**Schizosaccharomyces pombe ksg1 (Serine/threonine-protein kinase ksg1)**

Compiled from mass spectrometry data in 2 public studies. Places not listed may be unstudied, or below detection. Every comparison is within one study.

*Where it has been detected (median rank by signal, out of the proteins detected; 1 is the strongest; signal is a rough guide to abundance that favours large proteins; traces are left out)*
- cultured cells; no. 2100 of 3600 (1 study)

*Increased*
- phosphate-free medium for 8 h vs before starvation, in Schizosaccharomyces pombe whole-cell lysates: 1.6×
- phosphate-free medium for 12 h vs before starvation, in Schizosaccharomyces pombe whole-cell lysates: 1.9×
- phosphate-free medium for 24 h vs before starvation, in Schizosaccharomyces pombe whole-cell lysates: 2×